Title: E2 ubiquitin-conjugating enzyme (ube2d2), Danio rerio

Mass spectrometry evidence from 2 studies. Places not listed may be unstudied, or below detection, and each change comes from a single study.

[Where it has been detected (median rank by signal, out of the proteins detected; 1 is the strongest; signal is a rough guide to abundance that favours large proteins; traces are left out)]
PAC2 cells; #680 of 6400 (1 study)
sperm; #2600 of 4700 (1 study)

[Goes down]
day 28 (late stationary phase) vs day 4 (early exponential phase) — zebrafish PAC2 embryonic cell line cultured cells — 2.1-fold (n=3)
day 18 (early stationary phase) vs day 7 (mid-exponential phase) — zebrafish PAC2 embryonic cell line cultured cells — 1.7-fold (n=3)